# Metalloprotease, insulinase family (PP_0144) in Pseudomonas putida

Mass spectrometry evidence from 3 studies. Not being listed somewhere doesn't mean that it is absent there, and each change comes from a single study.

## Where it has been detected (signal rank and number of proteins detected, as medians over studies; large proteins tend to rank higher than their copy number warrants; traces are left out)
cultured cells — no. 2400 of 3700 (1 study)

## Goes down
isoprenol vs no isoprenol [Pseudomonas putida KT2440 strain HGL0500 cultured in M9 glucose medium]: 2.6-fold (n=3)
CRISPRi PP_0368+PP_0751+PP_0812 vs control strain [Pseudomonas putida KT2440 CRISPRi strains engineered for isoprenol production]: 8.3-fold (n=3)
CRISPRi PP_0368+PP_0812+PP_0814 vs control strain [Pseudomonas putida KT2440 CRISPRi strains engineered for isoprenol production]: 2.1-fold (n=3)